## CD302 antigen (CD302), Homo sapiens

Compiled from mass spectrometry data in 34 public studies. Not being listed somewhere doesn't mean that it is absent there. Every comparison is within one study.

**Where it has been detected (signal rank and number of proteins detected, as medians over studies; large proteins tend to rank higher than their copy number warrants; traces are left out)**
• lymph node perfusate	#1000 of 1500 (1 study)
• liver	#2100 of 4900 (8 studies, middle half 1600 to 2800)
• intermediate monocytes	#2600 of 4100 (1 study)
• jejunal mucosa	#3400 of 6400 (1 study)
• VCaP cells	#3600 of 7100 (1 study)
• pancreatic tumor	#3900 of 7600 (1 study)
• TT cells	#4500 of 8100 (1 study)
• Huh7 cells	#6300 of 10000 (2 studies, 6000 to 6600)

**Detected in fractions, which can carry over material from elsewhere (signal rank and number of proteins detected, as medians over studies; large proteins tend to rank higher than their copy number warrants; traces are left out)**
• IMR-5 cells, plasma membrane	#1300 of 4500 (1 study)

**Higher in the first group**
• rosiglitazone vs solvent control, in adipocytes differentiated in culture from stromal vascular fraction cells of human subcutaneous adipose tissue: 3.6x (n=7)
• chronic heat stress 39 °C for 4 days vs 37 °C, wild type, in human HEK293T cells: 1.5x (n=3)
• chronic heat stress 39 °C for 1 day vs 37 °C, Hsp90α knockout, in human HEK293T cells: 2.5x (n=3)
• chronic heat stress 39 °C for 4 days vs 37 °C, Hsp90α knockout, in human HEK293T cells: 1.8x (n=3)
• cysteine-free medium vs complete medium (24 h), in human HEK293T cells: 1.7x (n=4)
• induced hepatocytes vs iPSCs, both control, in induced hepatocytes differentiated from human iPSCs in culture vs human induced pluripotent stem cells: quantified only in iHep control (n=5)
• RMC-7977 (168 h) vs DMSO, in human PANC-1 pancreatic cancer cells: 1.9x (n=3)

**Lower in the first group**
• triple-negative breast tumor vs matched adjacent non-tumor tissue, in surgically resected breast tissue from patients with triple-negative breast cancer: 3.2x (n=9)
• gefitinib-resistant HCC827/GR vs parental HCC827, in human HCC827 lung adenocarcinoma cells: quantified only in HCC827 parental (n=3)
• hypoxia (1% O2, 1 week) vs normoxia (21% O2), in human HEK293 wild-type cells: quantified only in Normoxia (n=3)
• MARCHF6 knockout vs non-targeting control, in human HEK293T cells: 1.6x (n=3)
• 14 days on 3D PDMS scaffolds vs day 0, in CD34-positive hematopoietic stem cells from mobilized peripheral blood of healthy donors, expanded in vitro: 2.4x (n=4)
• Torin2 (24 h) vs DMSO, in human HMC3 microglial cells: 5.7x (n=3)
• MERS-CoV infection (24 h) vs mock, in human Huh7 hepatoma cells: 2.3x (n=3)
• Zika virus infection vs mock, in empty-vector control cells, in human Huh7.5 hepatoma cells transduced with lentivirus: quantified only in control mock (n=4)
• dengue virus 2 infection vs mock, in empty-vector control cells, in human Huh7.5 hepatoma cells transduced with lentivirus: quantified only in control mock (n=5)
• hepatocellular carcinoma tumor vs adjacent non-tumor tissue, in liver tissue from patients with hepatocellular carcinoma: 2.4x (n=124)
• lung tumor vs normal tumor-adjacent tissue, in lung tissue of non-small cell lung cancer patients: 2.1x (n=25)
• 10 µM TBBPA vs DMSO (8 days), in in vitro differentiated human SGBS adipocytes: 1.5x (n=4)
• 10 µM TCBPA vs DMSO (8 days), in in vitro differentiated human SGBS adipocytes: 1.5x (n=4)
• 10 µM TCBPS vs DMSO (8 days), in in vitro differentiated human SGBS adipocytes: 1.9x (n=4)
• reconditioning with whole blood vs decellularized, in tissue-engineered human veins: 2x (n=15)

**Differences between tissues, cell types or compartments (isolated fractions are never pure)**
• isolated cerebral vessels vs bulk cortical tissue, in cortical brain tissue of healthy adult humans: 8x higher (n=4)